## GFER – Sulfhydryl oxidase, Macaca fascicularis

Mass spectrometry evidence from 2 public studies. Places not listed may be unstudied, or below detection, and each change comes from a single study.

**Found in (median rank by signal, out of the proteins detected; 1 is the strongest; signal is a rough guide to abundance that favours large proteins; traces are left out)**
• cerebral cortex  #2500 of 5300 (1 study)
• spinal cord  #2900 of 5200 (1 study)

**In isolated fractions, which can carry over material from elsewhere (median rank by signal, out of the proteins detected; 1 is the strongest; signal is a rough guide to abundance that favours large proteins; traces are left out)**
• cerebral cortex, synaptosomes  #490 of 7900 (1 study)